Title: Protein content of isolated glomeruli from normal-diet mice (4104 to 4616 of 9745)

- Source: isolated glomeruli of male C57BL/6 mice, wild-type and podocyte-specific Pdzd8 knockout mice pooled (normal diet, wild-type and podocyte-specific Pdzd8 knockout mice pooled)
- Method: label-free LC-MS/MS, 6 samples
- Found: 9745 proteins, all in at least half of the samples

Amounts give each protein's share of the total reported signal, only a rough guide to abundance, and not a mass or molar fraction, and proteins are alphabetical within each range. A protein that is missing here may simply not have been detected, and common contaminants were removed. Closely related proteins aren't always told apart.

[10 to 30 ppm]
- 9930111J21Rik1 (RIKEN cDNA 9930111J21 gene 1)
- Aadac (Arylacetamide deacetylase)
- Abca7 (ATP-binding cassette sub-family A member 7)
- Abcd1 (ATP-binding cassette sub-family D member 1)
- Abhd10 (Palmitoyl-protein thioesterase ABHD10, mitochondrial)
- Abhd4 ((Lyso)-N-acylphosphatidylethanolamine lipase)
- Abhd6 (Monoacylglycerol lipase ABHD6)
- Acot11 (Acyl-coenzyme A thioesterase 11)
- Acp3 (Prostatic acid phosphatase)
- Adck1 (AarF domain-containing protein kinase 1)
- Adcy4 (Adenylate cyclase type 4)
- Adcy9 (Adenylate cyclase type 9)
- Aftph (Aftiphilin)
- Ago3 (Protein argonaute-3)
- Ahdc1 (Transcription factor Gibbin)
- Akt3 (RAC-gamma serine/threonine-protein kinase)
- Aldh8a1 (2-aminomuconic semialdehyde dehydrogenase)
- Amz2 (Archaemetzincin-2)
- Ankmy2 (Ankyrin repeat and MYND domain-containing protein 2)
- Ankzf1 (tRNA endonuclease ANKZF1)
- Ap1g2 (AP-1 complex subunit gamma-like 2)
- Ap1s2 (AP-1 complex subunit sigma-2)
- Apoc1 (Apolipoprotein C-I)
- Aprt (Adenine phosphoribosyltransferase)
- Arih2 (E3 ubiquitin-protein ligase ARIH2)
- Arl15 (ADP-ribosylation factor-like protein 15)
- Arl6 (ADP-ribosylation factor-like protein 6)
- Armt1 (Damage-control phosphatase ARMT1)
- Aspscr1 (Tether containing UBX domain for GLUT4)
- Atat1 (Alpha-tubulin N-acetyltransferase 1)
- Atg2b (Autophagy-related protein 2 homolog B)
- Atg9a (Autophagy-related protein 9A)
- Atp5mg (ATP synthase F(0) complex subunit g, mitochondrial)
- Atp6ap1 (V-type proton ATPase subunit S1)
- Atp7a (Copper-transporting ATPase 1)
- Atp9b (Probable phospholipid-transporting ATPase IIB)
- Aup1 (Lipid droplet-regulating VLDL assembly factor AUP1)
- Bag1 (BAG family molecular chaperone regulator 1)
- Baz2a (Bromodomain adjacent to zinc finger domain protein 2A)
- Bckdk (Branched-chain alpha-ketoacid dehydrogenase kinase)
- Bloc1s1 (Biogenesis of lysosome-related organelles complex 1 subunit 1)
- Bltp2 (Bridge-like lipid transfer protein family member 2)
- Bmpr2 (Bone morphogenetic protein receptor type-2)
- Bnip1 (Vesicle transport protein SEC20)
- Bop1 (Ribosome biogenesis protein BOP1)
- Brap (BRCA1-associated protein)
- Bsdc1 (BSD domain-containing protein 1)
- Btnl9 (Butyrophilin-like protein 9)
- C1qc (Complement C1q subcomponent subunit C)
- C2cd5 (C2 domain-containing protein 5)
- C8a (Complement component C8 alpha chain)
- C8b (Complement component C8 beta chain)
- Ca1 (Carbonic anhydrase 1)
- Cap2 (Adenylyl cyclase-associated protein 2)
- Card19 (Caspase recruitment domain-containing protein 19)
- Casz1 (Zinc finger protein castor homolog 1)
- Ccdc102a (Coiled-coil domain-containing protein 102A)
- Ccdc127 (Coiled-coil domain-containing protein 127)
- Ccdc186 (Coiled-coil domain-containing protein 186)
- Ccdc90b (Coiled-coil domain-containing protein 90B, mitochondrial)
- Ccdc92 (Coiled-coil domain-containing protein 92)
- Ccs (Copper chaperone for superoxide dismutase)
- Cd300lg (CMRF35-like molecule 9)
- Cdk17 (Cyclin-dependent kinase 17)
- Cdv3 (Protein CDV3)
- Cenpc (Centromere protein C)
- Cers5 (Ceramide synthase 5)
- Cfap36 (Cilia- and flagella-associated protein 36)
- Cfdp1 (Craniofacial development protein 1)
- Chd3 (DNA helicase)
- Chmp2a (Charged multivesicular body protein 2a)
- Chuk (Inhibitor of nuclear factor kappa-B kinase subunit alpha)
- Cldnd1 (Claudin domain-containing protein 1)
- Clec1a (C-type lectin domain family 1 member A)
- Clk3 (Dual specificity protein kinase CLK3)
- Clptm1l (Lipid scramblase CLPTM1L)
- Cmc2 (COX assembly mitochondrial protein 2 homolog)
- Cnpy3 (Protein canopy homolog 3)
- Cnrip1 (CB1 cannabinoid receptor-interacting protein 1)
- Commd1 (COMM domain-containing protein 1)
- Coq9 (Ubiquinone biosynthesis protein COQ9, mitochondrial)
- Cox15 (Heme A synthase COX15)
- Cox7a2l (Cytochrome c oxidase subunit 7A2-like, mitochondrial)
- Creg1 (Protein CREG1)
- Crtc3 (CREB-regulated transcription coactivator 3)
- Cstf1 (Cleavage stimulation factor subunit 1)
- Cstf2t (Cleavage stimulation factor subunit 2 tau variant)
- Ctsf (Cathepsin F)
- Cybc1 (Cytochrome b-245 chaperone 1)
- Cyth3 (Cytohesin-3)
- D17h6s53e (Uncharacterized protein C6orf47 homolog)
- Dad1 (Dolichyl-diphosphooligosaccharide--protein glycosyltransferase subunit DAD1)
- Dbr1 (Lariat debranching enzyme)
- Dcun1d1 (DCN1-like protein 1)
- Ddx20 (Probable ATP-dependent RNA helicase DDX20)
- Ddx24 (ATP-dependent RNA helicase DDX24)
- Ddx56 (Probable ATP-dependent RNA helicase DDX56)
- Degs1 (Sphingolipid delta(4)-desaturase DES1)
- Deptor (DEP domain-containing mTOR-interacting protein)
- Dhfr (Dihydrofolate reductase)
- Dmap1 (DNA methyltransferase 1-associated protein 1)
- Dmwd (Dystrophia myotonica WD repeat-containing protein)
- Dmxl2 (DmX-like protein 2)
- Dnaaf9 (Dynein axonemal assembly factor 9)
- Dnajb2 (DnaJ homolog subfamily B member 2)
- Dnmt3a (DNA (cytosine-5)-methyltransferase 3A)
- Dpm3 (Dolichol-phosphate mannosyltransferase subunit 3)
- Dpp7 (Dipeptidyl peptidase 2)
- Dpy19l1 (Protein C-mannosyl-transferase DPY19L1)
- Dtx3l (E3 ubiquitin-protein ligase DTX3L)
- Dym (Dymeclin)
- Dyrk1a (Dual specificity tyrosine-phosphorylation-regulated kinase 1A)
- Ebf1 (Transcription factor COE1)
- Ebna1bp2 (Probable rRNA-processing protein EBP2)
- Eif2b2 (Translation initiation factor eIF2B subunit beta)
- Elmod2 (ELMO domain-containing protein 2)
- Elp4 (Elongator complex protein 4)
- Entpd5 (Ectonucleoside triphosphate diphosphohydrolase 5)
- Epb41l1 (Band 4.1-like protein 1)
- Ercc3 (General transcription and DNA repair factor IIH helicase/translocase subunit XPB)
- Eva1b (Protein eva-1 homolog B)
- Exosc4 (Exosome complex component RRP41)
- Fadd (FAS-associated death domain protein)
- Fads3 (Fatty acid desaturase 3)
- Fam117b (Protein FAM117B)
- Fam32a (Protein FAM32A)
- Fas (Tumor necrosis factor receptor superfamily member 6)
- Fat4 (Protocadherin Fat 4)
- Fbxo3 (F-box only protein 3)
- Ferry3 (FERRY endosomal RAB5 effector complex subunit 3)
- Fez2 (Fasciculation and elongation protein zeta-2)
- Fig4 (Polyphosphoinositide phosphatase)
- Filip1 (Filamin-A-interacting protein 1)
- Filip1l (Filamin A-interacting protein 1-like)
- Fip1l1 (Pre-mRNA 3'-end-processing factor FIP1)
- Fkbp8 (Peptidyl-prolyl cis-trans isomerase FKBP8)
- Frk (Tyrosine-protein kinase FRK)
- Fuca2 (Plasma alpha-L-fucosidase)
- Fyttd1 (UAP56-interacting factor)
- Gdpd5 (Glycerophosphodiester phosphodiesterase domain-containing protein 5)
- Get4 (Golgi to ER traffic protein 4 homolog)
- Gid8 (Glucose-induced degradation protein 8 homolog)
- Gimap9 (GTPase IMAP family member 9)
- Gle1 (mRNA export factor GLE1)
- Glipr2 (Golgi-associated plant pathogenesis-related protein 1)
- Glt28d2 (N-acetylglucosaminyldiphosphodolichol N-acetylglucosaminyltransferase)
- Gng11 (Guanine nucleotide-binding protein G(I)/G(S)/G(O) subunit gamma-11)
- Gnl2 (Nucleolar GTP-binding protein 2)
- Gnl3l (Guanine nucleotide-binding protein-like 3-like protein)
- Gnpat (Dihydroxyacetone phosphate acyltransferase)
- Golt1b (Vesicle transport protein GOT1B)
- Gpaa1 (GPI-anchor transamidase component GPAA1)
- Gprc5c (G-protein coupled receptor family C group 5 member C)
- Gpx8 (Probable glutathione peroxidase 8)
- Grb10 (Growth factor receptor-bound protein 10)
- Grk5 (G protein-coupled receptor kinase 5)
- Grk6 (G protein-coupled receptor kinase 6)
- Gsta5 (Glutathione transferase)
- Gtf2f1 (General transcription factor IIF subunit 1)
- Hao2 (2-Hydroxyacid oxidase 2)
- Hdac6 (Protein deacetylase HDAC6)
- Hdhd5 (Haloacid dehalogenase-like hydrolase domain-containing 5)
- Heph (Hephaestin)
- Herc1 (HECT and RLD domain-containing E3 ubiquitin protein ligase family member 1)
- Hfe (Hereditary hemochromatosis protein homolog)
- Hikeshi (Protein Hikeshi)
- Hint3 (Adenosine 5'-monophosphoramidase HINT3)
- Hmbox1 (Homeobox-containing protein 1)
- Hmbs (Porphobilinogen deaminase)
- Hoga1 (4-hydroxy-2-oxoglutarate aldolase, mitochondrial)
- Homer1 (Homer protein homolog 1)
- Hsd11b2 (11-beta-hydroxysteroid dehydrogenase type 2)
- Ifit1 (Antiviral innate immune response effector IFIT1)
- Ighg1 (Ig gamma-1 chain C region, membrane-bound form)
- Impact (Protein IMPACT)
- Inpp5f (Phosphatidylinositide phosphatase SAC2)
- Insr (Insulin receptor)
- Ints5 (Integrator complex subunit 5)
- Ipo11 (Importin-11)
- Ipo8 (Importin-8)
- Irak1 (Interleukin-1 receptor-associated kinase 1)
- Irak4 (Interleukin-1 receptor-associated kinase 4)
- Irgm2 (Immunity-related GTPase family M protein 2)
- Irgq (Immunity-related GTPase family Q protein)
- Irs1 (Insulin receptor substrate 1)
- Isca2 (Iron-sulfur cluster assembly 2 homolog, mitochondrial)
- Itgb2 (Integrin beta-2)
- Itprip (Inositol 1,4,5-trisphosphate receptor-interacting protein)
- Jak3 (Tyrosine-protein kinase JAK3)
- Jpt2 (Jupiter microtubule associated homolog 2)
- Kalrn (Kalirin)
- Kat8 (Histone acetyltransferase KAT8)
- Kiaa0513 (Uncharacterized protein KIAA0513)
- Kidins220 (Kinase D-interacting substrate 220)
- Kif16b (Kinesin-like protein KIF16B)
- Kif3b (Kinesin-like protein KIF3B)
- Kifc3 (Kinesin-like protein KIFC3)
- Klc3 (Kinesin light chain 3)
- Kmo (Kynurenine 3-monooxygenase)
- Krt18 (Keratin, type I cytoskeletal 18)
- L3hypdh (Trans-L-3-hydroxyproline dehydratase)
- Lad1 (Ladinin-1)
- Lamtor5 (Ragulator complex protein LAMTOR5)
- Larp4b (La-related protein 4B)
- Lcmt1 (Leucine carboxyl methyltransferase 1)
- Ldb1 (LIM domain-binding protein 1)
- Lgals3 (Galectin-3)
- Lmod1 (Leiomodin-1)
- Lmtk2 (Serine/threonine-protein kinase LMTK2)
- Lonp2 (Lon protease homolog 2, peroxisomal)
- Lrpap1 (Alpha-2-macroglobulin receptor-associated protein)
- Lyar (Cell growth-regulating nucleolar protein)
- Lyrm4 (LYR motif-containing protein 4)
- Maip1 (m-AAA protease-interacting protein 1, mitochondrial)
- Malt1 (Mucosa-associated lymphoid tissue lymphoma translocation protein 1 homolog)
- Man1a1 (Mannosyl-oligosaccharide 1,2-alpha-mannosidase IA)
- Map3k7 (Mitogen-activated protein kinase kinase kinase 7)
- Mapk9 (Mitogen-activated protein kinase 9)
- Mapkap1 (Target of rapamycin complex 2 subunit MAPKAP1)
- Mcm5 (DNA replication licensing factor MCM5)
- Mcm6 (DNA replication licensing factor MCM6)
- Mdc1 (Mediator of DNA damage checkpoint protein 1)
- Meak7 (MTOR-associated protein MEAK7)
- Mecom (Histone-lysine N-methyltransferase MECOM)
- Mecr (Enoyl-[acyl-carrier-protein] reductase, mitochondrial)
- Meis2 (Homeobox protein Meis2)
- Mettl3 (N(6)-adenosine-methyltransferase catalytic subunit METTL3)
- Mfap1a (Microfibrillar-associated protein 1A)
- Mff (Mitochondrial fission factor)
- Mfsd5 (Molybdate-anion transporter)
- Mga (MAX gene-associated protein)
- Mideas (Mitotic deacetylase-associated SANT domain protein)
- Miga2 (Mitoguardin 2)
- Miox (Inositol oxygenase)
- Mipep (Mitochondrial intermediate peptidase)
- Mix23 (Protein MIX23)
- Mkln1 (Muskelin)
- Mmaa (Methylmalonic aciduria type A homolog, mitochondrial)
- Mocs1 (Molybdenum cofactor biosynthesis protein 1)
- Mocs3 (Adenylyltransferase and sulfurtransferase MOCS3)
- Morc2a (ATPase MORC2A)
- Mrpl21 (Large ribosomal subunit protein bL21m)
- Mrpl38 (Large ribosomal subunit protein mL38)
- Mrpl39 (Large ribosomal subunit protein mL39)
- Mrpl4 (Large ribosomal subunit protein uL4m)
- Mrpl53 (Large ribosomal subunit protein mL53)
- Mrps23 (Small ribosomal subunit protein mS23)
- Mrps34 (Small ribosomal subunit protein mS34)
- Mrps9 (Small ribosomal subunit protein uS9m)
- Msrb2 (Methionine-R-sulfoxide reductase B2, mitochondrial)
- Msto1 (Protein misato homolog 1)
- Mt-Cyb (Cytochrome b)
- Mta3 (Metastasis-associated protein MTA3)
- Mtcl2 (Microtubule cross-linking factor 2)
- Mtfr1l (Mitochondrial fission regulator 1-like)
- Mtpn (Myotrophin)
- Mul1 (Mitochondrial ubiquitin ligase activator of NFKB 1)
- Mvk (Mevalonate kinase)
- Myo7a (Unconventional myosin-VIIa)
- Nadsyn1 (Glutamine-dependent NAD(+) synthetase)
- Nbn (Nibrin)
- Ncdn (Neurochondrin)
- Nde1 (Nuclear distribution protein nudE homolog 1)
- Ndufaf3 (NADH dehydrogenase [ubiquinone] 1 alpha subcomplex assembly factor 3)
- Necap1 (Adaptin ear-binding coat-associated protein 1)
- Nedd9 (Enhancer of filamentation 1)
- Nenf (Neudesin)
- Neu1 (Sialidase-1)
- Nfrkb (Nuclear factor related to kappa-B-binding protein)
- Nmnat1 (Nicotinamide/nicotinic acid mononucleotide adenylyltransferase 1)
- Nol11 (Nucleolar protein 11)
- Nop9 (Nucleolar protein 9)
- Nr2f2 (COUP transcription factor 2)
- Nras (GTPase NRas)
- Nsd3 (Histone-lysine N-methyltransferase NSD3)
- Nt5c3b (7-methylguanosine phosphate-specific 5'-nucleotidase)
- Nudt14 (Uridine diphosphate glucose pyrophosphatase NUDT14)
- Nudt3 (Diphosphoinositol polyphosphate phosphohydrolase 1)
- Nup50 (Nuclear pore complex protein Nup50)
- Odf2 (Outer dense fiber protein 2)
- Osbp2 (Oxysterol-binding protein 2)
- Osbpl1a (Oxysterol-binding protein-related protein 1)
- Osbpl2 (Oxysterol-binding protein-related protein 2)
- Ostc (Oligosaccharyltransferase complex subunit OSTC)
- Oxsm (3-oxoacyl-[acyl-carrier-protein] synthase, mitochondrial)
- P2rx4 (P2X purinoceptor 4)
- P3h1 (Prolyl 3-hydroxylase 1)
- Paf1 (RNA polymerase II-associated factor 1 homolog)
- Papss2 (Bifunctional 3'-phosphoadenosine 5'-phosphosulfate synthase 2)
- Paxbp1 (PAX3- and PAX7-binding protein 1)
- Pdk1 ([Pyruvate dehydrogenase (acetyl-transferring)] kinase isozyme 1, mitochondrial)
- Pes1 (Pescadillo homolog)
- Pex11b (Peroxisomal membrane protein 11B)
- Pgs1 (CDP-diacylglycerol--glycerol-3-phosphate 3-phosphatidyltransferase, mitochondrial)
- Phc2 (Polyhomeotic-like protein 2)
- Phf1 (PHD finger protein 1)
- Phf14 (PHD finger protein 14)
- Phf5a (PHD finger-like domain-containing protein 5A)
- Phf6 (PHD finger protein 6)
- Phyhip (Phytanoyl-CoA hydroxylase-interacting protein)
- Pin4 (Peptidyl-prolyl cis-trans isomerase NIMA-interacting 4)
- Pip4p1 (Type 1 phosphatidylinositol 4,5-bisphosphate 4-phosphatase)
- Pip5k1a (Phosphatidylinositol 4-phosphate 5-kinase type-1 alpha)
- Pithd1 (PITH domain-containing protein 1)
- Pld2 (Phospholipase D2)
- Plekha1 (Pleckstrin homology domain-containing family A member 1)
- Plekhh3 (Pleckstrin homology domain-containing family H member 3)
- Plxdc2 (Plexin domain-containing protein 2)
- Pnpla8 (Calcium-independent phospholipase A2-gamma)
- Poldip3 (Polymerase delta-interacting protein 3)
- Polr1c (DNA-directed RNA polymerases I and III subunit RPAC1)
- Polr2c (DNA-directed RNA polymerase II subunit RPB3)
- Polr2l (DNA-directed RNA polymerases I, II, and III subunit RPABC5)
- Polr3b (DNA-directed RNA polymerase III subunit RPC2)
- Polr3e (DNA-directed RNA polymerase III subunit RPC5)
- Ppil2 (RING-type E3 ubiquitin-protein ligase PPIL2)
- Ppp1r2 (Protein phosphatase inhibitor 2)
- Ppp6c (Serine/threonine-protein phosphatase 6 catalytic subunit)
- Pqbp1 (Polyglutamine-binding protein 1)
- Prkag2 (5'-AMP-activated protein kinase subunit gamma-2)
- Prkcb (Protein kinase C beta type)
- Prkd1 (Serine/threonine-protein kinase D1)
- Prmt7 (Protein arginine N-methyltransferase 7)
- Prp4k (Serine/threonine-protein kinase PRP4 homolog)
- Prpf38a (Pre-mRNA-splicing factor 38A)
- Prpf39 (Pre-mRNA-processing factor 39)
- Prpf40a (Pre-mRNA-processing factor 40 homolog A)
- Psmb9 (Proteasome subunit beta type-9)
- Psmg1 (Proteasome assembly chaperone 1)
- Psmg2 (Proteasome assembly chaperone 2)
- Ptpn2 (Tyrosine-protein phosphatase non-receptor type 2)
- Pus10 (tRNA pseudouridine synthase Pus10)
- Pus7 (Pseudouridylate synthase 7 homolog)
- Pvalb (Parvalbumin alpha)
- Pwwp3a (PWWP domain-containing DNA repair factor 3A)
- Pxdn (Peroxidasin homolog)
- Pygl (Glycogen phosphorylase, liver form)
- Q3UE31 (Uncharacterized protein KIAA0930 homolog)
- Q922M7 (Ashwin)
- Q9CYI0 (Protein Njmu-R1)
- Q9D937 (Uncharacterized protein C11orf98 homolog)
- Rab11fip5 (Rab11 family-interacting protein 5)
- Rab1b (Ras-related protein Rab-1B)
- Rabgap1l (Rab GTPase-activating protein 1-like)
- Ramac (RNA guanine-N7 methyltransferase activating subunit)
- Ranbp9 (Ran-binding protein 9)
- Rapgef6 (Rap guanine nucleotide exchange factor (GEF) 6)
- Rasgrf2 (Ras-specific guanine nucleotide-releasing factor 2)
- Rasl12 (Ras-like protein family member 12)
- Rassf2 (Ras association domain-containing protein 2)
- Rbbp6 (E3 ubiquitin-protein ligase RBBP6)
- Rbm33 (RNA-binding protein 33)
- Rbm7 (RNA-binding protein 7)
- Rdh14 (Retinol dehydrogenase 14)
- Recql (ATP-dependent DNA helicase Q1)
- Retreg3 (Reticulophagy regulator 3)
- Retsat (All-trans-retinol 13,14-reductase)
- Rfx1 (MHC class II regulatory factor RFX1)
- Rgl2 (Ral guanine nucleotide dissociation stimulator-like 2)
- Rhbdf2 (Inactive rhomboid protein 2)
- Rhod (Rho-related GTP-binding protein RhoD)
- Rhot2 (Mitochondrial Rho GTPase 2)
- Rin1 (Ras and Rab interactor 1)
- Rmnd1 (Required for meiotic nuclear division protein 1 homolog)
- Rnasel (2-5A-dependent ribonuclease)
- Rnf123 (E3 ubiquitin-protein ligase RNF123)
- Rnf14 (E3 ubiquitin-protein ligase RNF14)
- Rnf181 (E3 ubiquitin-protein ligase RNF181)
- Rnf7 (RING-box protein 2)
- RO60 (RNA-binding protein Ro60)
- Robo4 (Roundabout homolog 4)
- Rpa2 (Replication protein A 32 kDa subunit)
- Rpa3 (Replication protein A 14 kDa subunit)
- Rpia (Ribose-5-phosphate isomerase)
- Rpl19 (Large ribosomal subunit protein eL19)
- Rps6ka5 (Ribosomal protein S6 kinase alpha-5)
- Rps6kb2 (Ribosomal protein S6 kinase beta-2)
- Rrm1 (Ribonucleoside-diphosphate reductase large subunit)
- Sarg (Specifically androgen-regulated gene protein)
- Sbspon (Somatomedin-B and thrombospondin type-1 domain-containing protein)
- Scai (Protein SCAI)
- Scarf2 (Scavenger receptor class F member 2)
- Scly (Selenocysteine lyase)
- Scrn1 (Secernin-1)
- Sec62 (Translocation protein SEC62)
- Sepsecs (O-phosphoseryl-tRNA(Sec) selenium transferase)
- Serhl (Serine hydrolase-like protein)
- Sh3bp2 (SH3 domain-binding protein 2)
- Shmt1 (Serine hydroxymethyltransferase, cytosolic)
- Shpk (Sedoheptulokinase)
- Sil1 (Nucleotide exchange factor SIL1)
- Sipa1l1 (Signal-induced proliferation-associated 1-like protein 1)
- Slc25a15 (Mitochondrial ornithine transporter 1)
- Slc25a22 (Mitochondrial glutamate carrier 1)
- Slc25a42 (Mitochondrial coenzyme A transporter SLC25A42)
- Slc30a7 (Zinc transporter 7)
- Slc30a9 (Proton-coupled zinc antiporter SLC30A9, mitochondrial)
- Slc35b2 (Adenosine 3'-phospho 5'-phosphosulfate transporter 1)
- Slc35e1 (Solute carrier family 35 member E1)
- Slc39a10 (Zinc transporter ZIP10)
- Slc4a1 (Band 3 anion transport protein)
- Slc4a1ap (Solute carrier family 4 (anion exchanger), member 1, adaptor protein)
- Slc4a2 (Anion exchange protein 2)
- Slc4a4 (Electrogenic sodium bicarbonate cotransporter 1)
- Slc5a2 (Sodium/glucose cotransporter 2)
- Smarcal1 (SWI/SNF-related matrix-associated actin-dependent regulator of chromatin subfamily A-like protein 1)
- Smarcd1 (SWI/SNF-related matrix-associated actin-dependent regulator of chromatin subfamily D member 1)
- Smc6 (Structural maintenance of chromosomes protein 6)
- Smg7 (Nonsense-mediated mRNA decay factor SMG7)
- Smpdl3a (Cyclic GMP-AMP phosphodiesterase SMPDL3A)
- Smyd5 (Protein-lysine N-trimethyltransferase SMYD5)
- Snrnp27 (U4/U6.U5 small nuclear ribonucleoprotein 27 kDa protein)
- Snx29 (Sorting nexin-29)
- Sowahc (Ankyrin repeat domain-containing protein SOWAHC)
- Sowahd (Ankyrin repeat domain-containing protein SOWAHD)
- Spast (Spastin)
- Spata6 (Spermatogenesis-associated protein 6)
- Spg7 (Mitochondrial inner membrane m-AAA protease component paraplegin)
- Spin1 (Spindlin-1)
- Spred2 (Sprouty-related, EVH1 domain-containing protein 2)
- Srp14 (Signal recognition particle 14 kDa protein)
- Srpk1 (SRSF protein kinase 1)
- Ssh1 (Protein phosphatase Slingshot homolog 1)
- Stambp (STAM-binding protein)
- Stmn2 (Stathmin-2)
- Stn1 (CST complex subunit STN1)
- Stx2 (Syntaxin-2)
- Sugp1 (SURP and G-patch domain-containing protein 1)
- Sult1a1 (Sulfotransferase 1A1)
- Surf6 (Surfeit locus protein 6)
- Syp (Synaptophysin)
- Taf1 (Transcription initiation factor TFIID subunit 1)
- Taf5 (Transcription initiation factor TFIID subunit 5)
- Taok3 (Serine/threonine-protein kinase TAO3)
- Tars2 (Threonine--tRNA ligase, mitochondrial)
- Tars3 (Threonine--tRNA ligase 2, cytoplasmic)
- Tbl1x (F-box-like/WD repeat-containing protein TBL1X)
- Tcf25 (Ribosome quality control complex subunit TCF25)
- Tcirg1 (V-type proton ATPase subunit a)
- Terf2 (Telomeric repeat-binding factor 2)
- Tex10 (Testis-expressed protein 10)
- Tgfb1 (Transforming growth factor beta-1 proprotein)
- Tgtp2 (T-cell-specific guanine nucleotide triphosphate-binding protein 2)
- Tha1 (L-threonine aldolase)
- Thada (tRNA (32-2'-O)-methyltransferase regulator THADA)
- Them6 (Protein THEM6)
- Thoc7 (THO complex subunit 7 homolog)
- Tk2 (Thymidine kinase 2, mitochondrial)
- Tmed3 (Transmembrane emp24 domain-containing protein 3)
- Tmlhe (Trimethyllysine dioxygenase, mitochondrial)
- Tomm40l (Mitochondrial import receptor subunit TOM40B)
- Tor1a (Torsin-1A)
- Tor1aip2 (Torsin-1A-interacting protein 2)
- Tor1b (Torsin-1B)
- Trappc5 (Trafficking protein particle complex subunit 5)
- Trim12c (Tripartite motif-containing 12C)
- Trim14 (Tripartite motif-containing protein 14)
- Trmt2a (tRNA (uracil-5-)-methyltransferase homolog A)
- Trpm4 (Transient receptor potential cation channel subfamily M member 4)
- Trpm7 (Transient receptor potential cation channel subfamily M member 7)
- Tsc22d3 (TSC22 domain family protein 3)
- Ttc1 (Tetratricopeptide repeat protein 1)
- Ttc21b (Tetratricopeptide repeat protein 21B)
- Ttl (Tubulin--tyrosine ligase)
- Tubb6 (Tubulin beta-6 chain)
- Tusc3 (Dolichyl-diphosphooligosaccharide--protein glycosyltransferase subunit TUSC3)
- Txnip (Thioredoxin-interacting protein)
- Txnl4a (Thioredoxin-like protein 4A)
- Txnrd2 (Thioredoxin reductase 2, mitochondrial)
- Txnrd3 (Thioredoxin reductase 3)
- Tyw5 (tRNA wybutosine-synthesizing protein 5)
- Ubap1 (Ubiquitin-associated protein 1)
- Ube2e1 (Ubiquitin-conjugating enzyme E2 E1)
- Ube2g1 (Ubiquitin-conjugating enzyme E2 G1)
- Ubqln1 (Ubiquilin-1)
- Uevld (Ubiquitin-conjugating enzyme E2 variant 3)
- Ufsp2 (Ufm1-specific protease 2)
- Uimc1 (BRCA1-A complex subunit RAP80)
- Unc5b (Netrin receptor UNC5B)
- Upf3b (UPF3 regulator of nonsense transcripts homolog B (yeast))
- Urb1 (Nucleolar pre-ribosomal-associated protein 1)
- Urod (Uroporphyrinogen decarboxylase)
- Usp3 (Ubiquitin carboxyl-terminal hydrolase 3)
- Usp34 (Ubiquitin carboxyl-terminal hydrolase 34)
- Utp11 (Probable U3 small nucleolar RNA-associated protein 11)
- Utp18 (U3 small nucleolar RNA-associated protein 18 homolog)
- Utp20 (Small subunit processome component 20 homolog)
- Vamp7 (Vesicle-associated membrane protein 7)
- Vangl1 (Vang-like protein 1)
- Vma22 (Vacuolar ATPase assembly protein VMA22)
- Vps13b (Intermembrane lipid transfer protein VPS13B)
- Vwf (von Willebrand factor)
- Wdr19 (WD repeat-containing protein 19)
- Wdr59 (GATOR2 complex protein WDR59)
- Wdr70 (WD repeat-containing protein 70)
- Whr1 (Winged helix repair factor 1)
- Wt1 (Wilms tumor protein homolog)
- Xiap (E3 ubiquitin-protein ligase XIAP)
- Xrcc6 (X-ray repair cross-complementing protein 6)
- Xxylt1 (Xyloside xylosyltransferase 1)
- Yars2 (Tyrosine--tRNA ligase, mitochondrial)
- Yipf4 (Protein YIPF4)
- Zc3h13 (Zinc finger CCCH domain-containing protein 13)
- Zeb1 (Zinc finger E-box-binding homeobox 1)
- Zfyve9 (Zinc finger FYVE domain-containing protein)
- Zhx3 (Zinc fingers and homeoboxes protein 3)
- Zmym2 (Zinc finger MYM-type protein 2)
- Zmynd11 (Zinc finger MYND domain-containing protein 11)
- Znf22 (Zinc finger protein 22)
- Znf592 (Zinc finger protein 592)
- Zpr1 (Zinc finger protein ZPR1)
- Zranb2 (Zinc finger Ran-binding domain-containing protein 2)
- Zw10 (Centromere/kinetochore protein zw10 homolog)